**TMSB4X Sus scrofa thymosin beta 4, X-linked (TMSB4X), mRNA., Sus scrofa**

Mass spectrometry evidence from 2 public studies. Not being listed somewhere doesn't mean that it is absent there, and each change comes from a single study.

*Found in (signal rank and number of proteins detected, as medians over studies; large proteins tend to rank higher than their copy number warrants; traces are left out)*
right ventricle | #190 of 5000 (1 study)
right atrium | #230 of 5200 (1 study)
left atrium | #240 of 5200 (1 study)
left ventricle | #230 of 5000 (1 study)

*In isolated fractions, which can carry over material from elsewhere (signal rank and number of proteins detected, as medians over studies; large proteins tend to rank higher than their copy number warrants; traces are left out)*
seminal plasma, extracellular vesicles | #380 of 1800 (1 study)